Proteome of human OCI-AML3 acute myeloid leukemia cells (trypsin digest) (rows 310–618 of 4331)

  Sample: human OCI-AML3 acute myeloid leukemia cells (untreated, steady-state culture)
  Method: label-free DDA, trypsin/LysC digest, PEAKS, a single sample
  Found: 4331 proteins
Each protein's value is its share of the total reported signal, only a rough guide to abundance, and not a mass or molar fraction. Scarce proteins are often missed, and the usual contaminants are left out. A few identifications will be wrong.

HYOU1 (Hypoxia up-regulated protein 1) [Q9Y4L1]: 0.069%; RPS17 (Small ribosomal subunit protein eS17) [P08708]: 0.067%; ETFA (Electron transfer flavoprotein subunit alpha, mitochondrial) [P13804]: 0.066%; MTPN (Myotrophin) [P58546]: 0.066%; MYBBP1A (Myb-binding protein 1A) [Q9BQG0]: 0.065%; SNU13 (NHP2-like protein 1) [P55769]: 0.065%; ACADM (Medium-chain specific acyl-CoA dehydrogenase, mitochondrial) [P11310]: 0.065%; HMGB1 (High mobility group protein B1) [P09429]: 0.065%; RPL24 (Large ribosomal subunit protein eL24) [P83731]: 0.065%; RBM14 (RNA-binding protein 14) [Q96PK6]: 0.065%; CHD4 (Chromodomain-helicase-DNA-binding protein 4) [Q14839]: 0.065%; HSPB1 (Heat shock protein beta-1) [P04792]: 0.064%; U2AF2 (Splicing factor U2AF 65 kDa subunit) [P26368]: 0.064%; SUPT16H (FACT complex subunit SPT16) [Q9Y5B9]: 0.064%; RPLP1 (Large ribosomal subunit protein P1) [P05386]: 0.064%; SFPQ (Splicing factor, proline- and glutamine-rich) [P23246]: 0.064%; ARHGAP1 (Rho GTPase-activating protein 1) [Q07960]: 0.064%; HNRNPH1 (Heterogeneous nuclear ribonucleoprotein H) [P31943]: 0.064%; ABCE1 (ATP-binding cassette sub-family E member 1) [P61221]: 0.063%; PGLS (6-phosphogluconolactonase) [O95336]: 0.063%; LONP1 (Lon protease homolog, mitochondrial) [P36776]: 0.063%; PFAS (Phosphoribosylformylglycinamidine synthase) [O15067]: 0.063%; MX1 (Interferon-induced GTP-binding protein Mx1) [P20591]: 0.063%; DKC1 (H/ACA ribonucleoprotein complex subunit DKC1) [O60832]: 0.063%; UBE2I (SUMO-conjugating enzyme UBC9) [P63279]: 0.062%; PLEK (Pleckstrin) [P08567]: 0.062%.
TPR (Nucleoprotein TPR) [P12270]: 0.061%; EIF3C (Eukaryotic translation initiation factor 3 subunit C) [Q99613]: 0.061%; ASNS (Asparagine synthetase [glutamine-hydrolyzing]) [P08243]: 0.061%; LMNB2 (Lamin-B2) [Q03252]: 0.06%; SMC3 (Structural maintenance of chromosomes protein 3) [Q9UQE7]: 0.06%; EIF6 (Eukaryotic translation initiation factor 6) [P56537]: 0.06%; FDPS (Farnesyl pyrophosphate synthase) [P14324]: 0.06%; ME2 (NAD-dependent malic enzyme, mitochondrial) [P23368]: 0.059%; EIF3L (Eukaryotic translation initiation factor 3 subunit L) [Q9Y262]: 0.059%; RPS21 (Small ribosomal subunit protein eS21) [P63220]: 0.059%; HMGN1 (Non-histone chromosomal protein HMG-14) [P05114]: 0.059%; MTDH (Protein LYRIC) [Q86UE4]: 0.059%; CAND1 (Cullin-associated NEDD8-dissociated protein 1) [Q86VP6]: 0.058%; SNRNP70 (U1 small nuclear ribonucleoprotein 70 kDa) [P08621]: 0.058%; TYMP (Thymidine phosphorylase) [P19971]: 0.058%; NHERF1 (Na(+)/H(+) exchange regulatory cofactor NHE-RF1) [O14745]: 0.058%; HNRNPA0 (Heterogeneous nuclear ribonucleoprotein A0) [Q13151]: 0.058%; SDHA (Succinate dehydrogenase [ubiquinone] flavoprotein subunit, mitochondrial) [P31040]: 0.058%; RPS10 (Small ribosomal subunit protein eS10) [P46783]: 0.058%; SMC1A (Structural maintenance of chromosomes protein 1A) [Q14683]: 0.058%; DDX42 (ATP-dependent RNA helicase DDX42) [Q86XP3]: 0.058%; CNDP2 (Cytosolic non-specific dipeptidase) [Q96KP4]: 0.058%; PSMC2 (26S proteasome regulatory subunit 7) [P35998]: 0.057%; RPL35A (Large ribosomal subunit protein eL33) [P18077]: 0.057%; ITGA4 (Integrin alpha-4) [P13612]: 0.057%; RPL36 (Large ribosomal subunit protein eL36) [Q9Y3U8]: 0.057%.
ACO2 (Aconitate hydratase, mitochondrial) [Q99798]: 0.057%; GOT2 (Aspartate aminotransferase, mitochondrial) [P00505]: 0.056%; THRAP3 (Thyroid hormone receptor-associated protein 3) [Q9Y2W1]: 0.056%; EEF1D (Elongation factor 1-delta) [P29692]: 0.056%; GMPS (GMP synthase [glutamine-hydrolyzing]) [P49915]: 0.056%; AHSA1 (Activator of 90 kDa heat shock protein ATPase homolog 1) [O95433]: 0.056%; TRIM25 (E3 ubiquitin/ISG15 ligase TRIM25) [Q14258]: 0.056%; ATP5PD (ATP synthase peripheral stalk subunit d, mitochondrial) [O75947]: 0.056%; SLC7A5 (Large neutral amino acids transporter small subunit 1) [Q01650]: 0.056%; ECHS1 (Enoyl-CoA hydratase, mitochondrial) [P30084]: 0.055%; GCN1 (Stalled ribosome sensor GCN1) [Q92616]: 0.055%; MICAL1 ([F-actin]-monooxygenase MICAL1) [Q8TDZ2]: 0.054%; DDB1 (DNA damage-binding protein 1) [Q16531]: 0.054%; DDX39B (Spliceosome RNA helicase DDX39B) [Q13838]: 0.054%; QARS1 (Glutamine--tRNA ligase) [P47897]: 0.054%; SSRP1 (FACT complex subunit SSRP1) [Q08945]: 0.054%; CAD (Multifunctional protein CAD) [P27708]: 0.054%; RPA1 (Replication protein A 70 kDa DNA-binding subunit) [P27694]: 0.054%; DHX15 (ATP-dependent RNA helicase DHX15) [O43143]: 0.053%; BCLAF1 (Bcl-2-associated transcription factor 1) [Q9NYF8]: 0.053%; PCNP (PEST proteolytic signal-containing nuclear protein) [Q8WW12]: 0.053%; TOP2A (DNA topoisomerase 2-alpha) [P11388]: 0.053%; ILF2 (Interleukin enhancer-binding factor 2) [Q12905]: 0.053%; EIF5B (Eukaryotic translation initiation factor 5B) [O60841]: 0.052%; NAT10 (RNA cytidine acetyltransferase) [Q9H0A0]: 0.052%; ERP44 (Endoplasmic reticulum resident protein 44) [Q9BS26]: 0.051%.
FBL (rRNA 2'-O-methyltransferase fibrillarin) [P22087]: 0.051%; XPO1 (Exportin-1) [O14980]: 0.051%; U2AF1 (Splicing factor U2AF 35 kDa subunit) [Q01081]: 0.051%; PFKL (ATP-dependent 6-phosphofructokinase, liver type) [P17858]: 0.051%; CNP (2',3'-cyclic-nucleotide 3'-phosphodiesterase) [P09543]: 0.051%; TMX1 (Thioredoxin-related transmembrane protein 1) [Q9H3N1]: 0.05%; PSMC6 (26S proteasome regulatory subunit 10B) [P62333]: 0.05%; EIF3I (Eukaryotic translation initiation factor 3 subunit I) [Q13347]: 0.049%; FKBP1A (Peptidyl-prolyl cis-trans isomerase FKBP1A) [P62942]: 0.049%; HSP90AB4P (Putative heat shock protein HSP 90-beta 4) [Q58FF6]: 0.049%; RPS23 (Small ribosomal subunit protein uS12) [P62266]: 0.049%; SSBP1 (Single-stranded DNA-binding protein, mitochondrial) [Q04837]: 0.049%; PCK2 (Phosphoenolpyruvate carboxykinase [GTP], mitochondrial) [Q16822]: 0.049%; PSMA3 (Proteasome subunit alpha type-3) [P25788]: 0.049%; PSMC5 (26S proteasome regulatory subunit 8) [P62195]: 0.049%; YWHAH (14-3-3 protein eta) [Q04917]: 0.049%; COX4I1 (Cytochrome c oxidase subunit 4 isoform 1, mitochondrial) [P13073]: 0.049%; MTA2 (Metastasis-associated protein MTA2) [O94776]: 0.049%; RANGAP1 (Ran GTPase-activating protein 1) [P46060]: 0.049%; UPF1 (Regulator of nonsense transcripts 1) [Q92900]: 0.048%; SRRM2 (Serine/arginine repetitive matrix protein 2) [Q9UQ35]: 0.048%; TXNL1 (Thioredoxin-like protein 1) [O43396]: 0.048%; H1-2 (Histone H1.2) [P16403]: 0.048%; LRRC59 (Leucine-rich repeat-containing protein 59) [Q96AG4]: 0.048%; RBM8A (RNA-binding protein 8A) [Q9Y5S9]: 0.048%; ALYREF (THO complex subunit 4) [Q86V81]: 0.048%.
SF3B2 (Splicing factor 3B subunit 2) [Q13435]: 0.048%; PSPC1 (Paraspeckle component 1) [Q8WXF1]: 0.047%; ARHGAP45 (Rho GTPase-activating protein 45) [Q92619]: 0.047%; ENSA (Alpha-endosulfine) [O43768]: 0.046%; PSMB1 (Proteasome subunit beta type-1) [P20618]: 0.046%; UQCRC2 (Cytochrome b-c1 complex subunit 2, mitochondrial) [P22695]: 0.046%; PDAP1 (28 kDa heat- and acid-stable phosphoprotein) [Q13442]: 0.046%; FEN1 (Flap endonuclease 1) [P39748]: 0.046%; EIF3G (Eukaryotic translation initiation factor 3 subunit G) [O75821]: 0.046%; NUP93 (Nuclear pore complex protein Nup93) [Q8N1F7]: 0.046%; PSME2 (Proteasome activator complex subunit 2) [Q9UL46]: 0.046%; RPL18A (Large ribosomal subunit protein eL20) [Q02543]: 0.046%; ATP5PO (ATP synthase peripheral stalk subunit OSCP, mitochondrial) [P48047]: 0.046%; RPL32 (Large ribosomal subunit protein eL32) [P62910]: 0.046%; FERMT3 (Fermitin family homolog 3) [Q86UX7]: 0.045%; SF3A3 (Splicing factor 3A subunit 3) [Q12874]: 0.045%; PYCARD (Apoptosis-associated speck-like protein containing a CARD) [Q9ULZ3]: 0.045%; NOLC1 (Nucleolar and coiled-body phosphoprotein 1) [Q14978]: 0.045%; OXCT1 (Succinyl-CoA:3-ketoacid coenzyme A transferase 1, mitochondrial) [P55809]: 0.045%; SAMHD1 (Deoxynucleoside triphosphate triphosphohydrolase SAMHD1) [Q9Y3Z3]: 0.045%; VPS35 (Vacuolar protein sorting-associated protein 35) [Q96QK1]: 0.045%; HCLS1 (Hematopoietic lineage cell-specific protein) [P14317]: 0.044%; NACA (Nascent polypeptide-associated complex subunit alpha, muscle-specific form) [E9PAV3]: 0.044%; EIF2S3 (Eukaryotic translation initiation factor 2 subunit 3) [P41091]: 0.044%; ACSL1 (Long-chain-fatty-acid--CoA ligase 1) [P33121]: 0.044%; VASP (Vasodilator-stimulated phosphoprotein) [P50552]: 0.043%.
ATP5F1C (ATP synthase F(1) complex subunit gamma, mitochondrial) [P36542]: 0.043%; ARPC5 (Actin-related protein 2/3 complex subunit 5) [O15511]: 0.043%; HPRT1 (Hypoxanthine-guanine phosphoribosyltransferase) [P00492]: 0.043%; SERPINB1 (Leukocyte elastase inhibitor) [P30740]: 0.043%; TBL2 (Transducin beta-like protein 2) [Q9Y4P3]: 0.043%; SMARCA5 (SWI/SNF-related matrix-associated actin-dependent regulator of chromatin subfamily A member 5) [O60264]: 0.043%; RPN2 (Dolichyl-diphosphooligosaccharide--protein glycosyltransferase subunit 2) [P04844]: 0.043%; EFHD2 (EF-hand domain-containing protein D2) [Q96C19]: 0.042%; PSMD6 (26S proteasome non-ATPase regulatory subunit 6) [Q15008]: 0.042%; SLC1A4 (Neutral amino acid transporter A) [P43007]: 0.042%; PSMA2 (Proteasome subunit alpha type-2) [P25787]: 0.042%; PTPN6 (Tyrosine-protein phosphatase non-receptor type 6) [P29350]: 0.042%; CCT5 (T-complex protein 1 subunit epsilon) [P48643]: 0.042%; SATB1 (DNA-binding protein SATB1) [Q01826]: 0.042%; RPL38 (Large ribosomal subunit protein eL38) [P63173]: 0.042%; TFRC (Transferrin receptor protein 1) [P02786]: 0.042%; SRRM1 (Serine/arginine repetitive matrix protein 1) [Q8IYB3]: 0.042%; TARDBP (TAR DNA-binding protein 43) [Q13148]: 0.041%; IGF2BP2 (Insulin-like growth factor 2 mRNA-binding protein 2) [Q9Y6M1]: 0.041%; PNP (Purine nucleoside phosphorylase) [P00491]: 0.041%; PLIN3 (Perilipin-3) [O60664]: 0.04%; PSMB6 (Proteasome subunit beta type-6) [P28072]: 0.04%; STRAP (Serine-threonine kinase receptor-associated protein) [Q9Y3F4]: 0.04%; PRDX5 (Peroxiredoxin-5, mitochondrial) [P30044]: 0.04%; FKBP3 (Peptidyl-prolyl cis-trans isomerase FKBP3) [Q00688]: 0.04%; PSMD11 (26S proteasome non-ATPase regulatory subunit 11) [O00231]: 0.04%.
SUPT6H (Transcription elongation factor SPT6) [Q7KZ85]: 0.04%; TOP2B (DNA topoisomerase 2-beta) [Q02880]: 0.04%; HUWE1 (E3 ubiquitin-protein ligase HUWE1) [Q7Z6Z7]: 0.04%; SLC25A1 (Tricarboxylate transport protein, mitochondrial) [P53007]: 0.04%; VDAC3 (Non-selective voltage-gated ion channel VDAC3) [Q9Y277]: 0.04%; PTK2B (Protein-tyrosine kinase 2-beta) [Q14289]: 0.04%; EWSR1 (RNA-binding protein EWS) [Q01844]: 0.039%; H1-4 (Histone H1.4) [P10412]: 0.039%; SAE1 (SUMO-activating enzyme subunit 1) [Q9UBE0]: 0.039%; CDC42 (Cell division control protein 42 homolog) [P60953]: 0.039%; TTLL12 (Tubulin--tyrosine ligase-like protein 12) [Q14166]: 0.039%; GRK2 (Beta-adrenergic receptor kinase 1) [P25098]: 0.039%; DAZAP1 (DAZ-associated protein 1) [Q96EP5]: 0.039%; ABCF1 (ATP-binding cassette sub-family F member 1) [Q8NE71]: 0.039%; GLG1 (Golgi apparatus protein 1) [Q92896]: 0.039%; RHOG (Rho-related GTP-binding protein RhoG) [P84095]: 0.039%; UBA2 (SUMO-activating enzyme subunit 2) [Q9UBT2]: 0.038%; MAP4 (Microtubule-associated protein 4) [P27816]: 0.038%; KIF5B (Kinesin-1 heavy chain) [P33176]: 0.038%; SLC1A5 (Neutral amino acid transporter B(0)) [Q15758]: 0.038%; LMAN1 (Protein ERGIC-53) [P49257]: 0.038%; COTL1 (Coactosin-like protein) [Q14019]: 0.038%; NOP2 (28S rRNA (cytosine(4447)-C(5))-methyltransferase) [P46087]: 0.037%; MYOF (Myoferlin) [Q9NZM1]: 0.037%; HSD17B10 (3-hydroxyacyl-CoA dehydrogenase type-2) [Q99714]: 0.037%; SRM (Spermidine synthase) [P19623]: 0.037%.
ACTN4 (Alpha-actinin-4) [O43707]: 0.037%; ALDH9A1 (4-trimethylaminobutyraldehyde dehydrogenase) [P49189]: 0.037%; ACIN1 (Apoptotic chromatin condensation inducer in the nucleus) [Q9UKV3]: 0.036%; GALK1 (Galactokinase) [P51570]: 0.036%; AHNAK (Neuroblast differentiation-associated protein AHNAK) [Q09666]: 0.036%; MAPRE1 (Microtubule-associated protein RP/EB family member 1) [Q15691]: 0.036%; RCC1 (Regulator of chromosome condensation) [P18754]: 0.036%; ABCF2 (ATP-binding cassette sub-family F member 2) [Q9UG63]: 0.036%; PSAP (Prosaposin) [P07602]: 0.036%; RTCB (RNA-splicing ligase RtcB homolog) [Q9Y3I0]: 0.036%; EIF4H (Eukaryotic translation initiation factor 4H) [Q15056]: 0.036%; LETM1 (Mitochondrial proton/calcium exchanger protein) [O95202]: 0.036%; ACAA2 (3-ketoacyl-CoA thiolase, mitochondrial) [P42765]: 0.036%; NDUFA8 (NADH dehydrogenase [ubiquinone] 1 alpha subcomplex subunit 8) [P51970]: 0.036%; COPB2 (Coatomer subunit beta') [P35606]: 0.036%; PAK2 (Serine/threonine-protein kinase PAK 2) [Q13177]: 0.036%; SNRPA1 (U2 small nuclear ribonucleoprotein A') [P09661]: 0.035%; RPS27 (Small ribosomal subunit protein eS27) [P42677]: 0.035%; ITGB1 (Integrin beta-1) [P05556]: 0.035%; CPNE1 (Copine-1) [Q99829]: 0.035%; ETF1 (Eukaryotic peptide chain release factor subunit 1) [P62495]: 0.035%; H1-10 (Histone H1.10) [Q92522]: 0.035%; ATP2A2 (Sarcoplasmic/endoplasmic reticulum calcium ATPase 2) [P16615]: 0.035%; CKAP5 (Cytoskeleton-associated protein 5) [Q14008]: 0.035%; SRSF9 (Serine/arginine-rich splicing factor 9) [Q13242]: 0.035%; ACY1 (Aminoacylase-1) [Q03154]: 0.035%.
TBCB (Tubulin-folding cofactor B) [Q99426]: 0.035%; RBM25 (RNA-binding protein 25) [P49756]: 0.035%; ATP5F1A (ATP synthase F(1) complex subunit alpha, mitochondrial) [P25705]: 0.035%; USP5 (Ubiquitin carboxyl-terminal hydrolase 5) [P45974]: 0.035%; PSMD2 (26S proteasome non-ATPase regulatory subunit 2) [Q13200]: 0.034%; HINT1 (Adenosine 5'-monophosphoramidase HINT1) [P49773]: 0.034%; PRPF6 (Pre-mRNA-processing factor 6) [O94906]: 0.034%; ZFR (Zinc finger RNA-binding protein) [Q96KR1]: 0.034%; EIF3H (Eukaryotic translation initiation factor 3 subunit H) [O15372]: 0.034%; IPO7 (Importin-7) [O95373]: 0.034%; ANXA11 (Annexin A11) [P50995]: 0.034%; USP7 (Ubiquitin carboxyl-terminal hydrolase 7) [Q93009]: 0.034%; LMAN2 (Vesicular integral-membrane protein VIP36) [Q12907]: 0.034%; PSIP1 (PC4 and SFRS1-interacting protein) [O75475]: 0.033%; SDHB (Succinate dehydrogenase [ubiquinone] iron-sulfur subunit, mitochondrial) [P21912]: 0.033%; EIF3D (Eukaryotic translation initiation factor 3 subunit D) [O15371]: 0.033%; MARCKSL1 (MARCKS-related protein) [P49006]: 0.033%; PABPN1 (Polyadenylate-binding protein 2) [Q86U42]: 0.033%; CHCHD3 (MICOS complex subunit MIC19) [Q9NX63]: 0.033%; PSMC4 (26S proteasome regulatory subunit 6B) [P43686]: 0.033%; SLC16A3 (Monocarboxylate transporter 4) [O15427]: 0.033%; SRP68 (Signal recognition particle subunit SRP68) [Q9UHB9]: 0.033%; BST2 (Bone marrow stromal antigen 2) [Q10589]: 0.033%; CHORDC1 (Cysteine and histidine-rich domain-containing protein 1) [Q9UHD1]: 0.033%; PDCD11 (Protein RRP5 homolog) [Q14690]: 0.033%; ATP5MG (ATP synthase F(0) complex subunit g, mitochondrial) [O75964]: 0.032%.
PSMA4 (Proteasome subunit alpha type-4) [P25789]: 0.032%; CLTA (Clathrin light chain A) [P09496]: 0.032%; SET (Protein SET) [Q01105]: 0.032%; RBM39 (RNA-binding protein 39) [Q14498]: 0.032%; OGFR (Opioid growth factor receptor) [Q9NZT2]: 0.032%; PNN (Pinin) [Q9H307]: 0.032%; SLIRP (SRA stem-loop-interacting RNA-binding protein, mitochondrial) [Q9GZT3]: 0.031%; SKP1 (S-phase kinase-associated protein 1) [P63208]: 0.031%; UBE2M (NEDD8-conjugating enzyme Ubc12) [P61081]: 0.031%; NIFK (MKI67 FHA domain-interacting nucleolar phosphoprotein) [Q9BYG3]: 0.031%; DOCK2 (Dedicator of cytokinesis protein 2) [Q92608]: 0.031%; COPB1 (Coatomer subunit beta) [P53618]: 0.031%; DNAJC7 (DnaJ homolog subfamily C member 7) [Q99615]: 0.031%; ALDH18A1 (Delta-1-pyrroline-5-carboxylate synthase) [P54886]: 0.031%; BCAP31 (B-cell receptor-associated protein 31) [P51572]: 0.031%; UGP2 (UTP--glucose-1-phosphate uridylyltransferase) [Q16851]: 0.031%; KPNA2 (Importin subunit alpha-1) [P52292]: 0.03%; TMPO (Lamina-associated polypeptide 2, isoform alpha) [P42166]: 0.03%; PDCD6 (Programmed cell death protein 6) [O75340]: 0.03%; SUCLG2 (Succinate--CoA ligase [GDP-forming] subunit beta, mitochondrial) [Q96I99]: 0.03%; UQCRC1 (Cytochrome b-c1 complex subunit 1, mitochondrial) [P31930]: 0.03%; SRP14 (Signal recognition particle 14 kDa protein) [P37108]: 0.03%; ATP5F1D (ATP synthase F(1) complex subunit delta, mitochondrial) [P30049]: 0.03%; GANAB (Neutral alpha-glucosidase AB) [Q14697]: 0.03%; RUVBL1 (RuvB-like 1) [Q9Y265]: 0.03%; IPO5 (Importin-5) [O00410]: 0.03%.
CSK (Tyrosine-protein kinase CSK) [P41240]: 0.03%; SART1 (U4/U6.U5 tri-snRNP-associated protein 1) [O43290]: 0.029%; HNRNPH3 (Heterogeneous nuclear ribonucleoprotein H3) [P31942]: 0.029%; CAPN1 (Calpain-1 catalytic subunit) [P07384]: 0.029%; COPG1 (Coatomer subunit gamma-1) [Q9Y678]: 0.029%; NUP210 (Nuclear pore membrane glycoprotein 210) [Q8TEM1]: 0.029%; MARS1 (Methionine--tRNA ligase, cytoplasmic) [P56192]: 0.029%; SNRPA (U1 small nuclear ribonucleoprotein A) [P09012]: 0.029%; NUCB2 (Nucleobindin-2) [P80303]: 0.029%; TFAM (Transcription factor A, mitochondrial) [Q00059]: 0.029%; RPA2 (Replication protein A 32 kDa subunit) [P15927]: 0.029%; SRPRB (Signal recognition particle receptor subunit beta) [Q9Y5M8]: 0.029%; COX5B (Cytochrome c oxidase subunit 5B, mitochondrial) [P10606]: 0.029%; SH3BGRL (Adapter SH3BGRL) [O75368]: 0.029%; IARS2 (Isoleucine--tRNA ligase, mitochondrial) [Q9NSE4]: 0.029%; PSMD13 (26S proteasome non-ATPase regulatory subunit 13) [Q9UNM6]: 0.029%; GMFG (Glia maturation factor gamma) [O60234]: 0.029%; APRT (Adenine phosphoribosyltransferase) [P07741]: 0.028%; BTF3L4 (Transcription factor BTF3 homolog 4) [Q96K17]: 0.028%; SFXN1 (Sideroflexin-1) [Q9H9B4]: 0.028%; PKM (Pyruvate kinase PKM) [P14618]: 0.028%; PDE4D (3',5'-cyclic-AMP phosphodiesterase 4D) [Q08499]: 0.028%; ATXN10 (Ataxin-10) [Q9UBB4]: 0.028%; DNAJC8 (DnaJ homolog subfamily C member 8) [O75937]: 0.028%; RAVER1 (Ribonucleoprotein PTB-binding 1) [Q8IY67]: 0.028%; ADSS2 (Adenylosuccinate synthetase isozyme 2) [P30520]: 0.028%.
DNAJA2 (DnaJ homolog subfamily A member 2) [O60884]: 0.028%; CPSF6 (Cleavage and polyadenylation specificity factor subunit 6) [Q16630]: 0.028%; PSMC3 (26S proteasome regulatory subunit 6A) [P17980]: 0.028%; TRA2B (Transformer-2 protein homolog beta) [P62995]: 0.028%; SARS1 (Serine--tRNA ligase, cytoplasmic) [P49591]: 0.028%; ADK (Adenosine kinase) [P55263]: 0.028%; SRSF10 (Serine/arginine-rich splicing factor 10) [O75494]: 0.028%; SMC2 (Structural maintenance of chromosomes protein 2) [O95347]: 0.028%; DDX46 (Probable ATP-dependent RNA helicase DDX46) [Q7L014]: 0.028%; EHD1 (EH domain-containing protein 1) [Q9H4M9]: 0.027%; COMT (Catechol O-methyltransferase) [P21964]: 0.027%; PGAM5 (Serine/threonine-protein phosphatase PGAM5, mitochondrial) [Q96HS1]: 0.027%; SYK (Tyrosine-protein kinase SYK) [P43405]: 0.027%; GSR (Glutathione reductase, mitochondrial) [P00390]: 0.027%; ASS1 (Argininosuccinate synthase) [P00966]: 0.027%; CLIC4 (Chloride intracellular channel protein 4) [Q9Y696]: 0.027%; PDS5A (Sister chromatid cohesion protein PDS5 homolog A) [Q29RF7]: 0.027%; GLRX3 (Glutaredoxin-3) [O76003]: 0.027%; RCSD1 (CapZ-interacting protein) [Q6JBY9]: 0.027%; PSMD1 (26S proteasome non-ATPase regulatory subunit 1) [Q99460]: 0.027%; NDUFS3 (NADH dehydrogenase [ubiquinone] iron-sulfur protein 3, mitochondrial) [O75489]: 0.027%; DBI (Acyl-CoA-binding protein) [P07108]: 0.027%; NAA15 (N-alpha-acetyltransferase 15, NatA auxiliary subunit) [Q9BXJ9]: 0.027%.